Title: Polygalacturonase QRT3 (QRT3), Arabidopsis thaliana

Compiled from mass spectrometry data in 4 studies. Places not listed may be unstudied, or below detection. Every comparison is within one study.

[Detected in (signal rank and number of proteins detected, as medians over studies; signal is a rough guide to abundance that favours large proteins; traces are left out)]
mature pollen  #730 of 3700 (1 study)
embryo  #1300 of 1900 (1 study)
seed  #2900 of 7800 (1 study)

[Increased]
seeds of Arabidopsis thaliana accession Cvi-0 vs seeds of Arabidopsis thaliana accession Col-0 | Cvi-0 vs Col-0, imbibed seeds, monosomal fraction | 5.9x (n=3)
seeds of Arabidopsis thaliana accession Cvi-0 vs seeds of Arabidopsis thaliana accession Col-0 | Cvi-0 vs Col-0, imbibed seeds, polysomal fraction | 4.3x (n=3)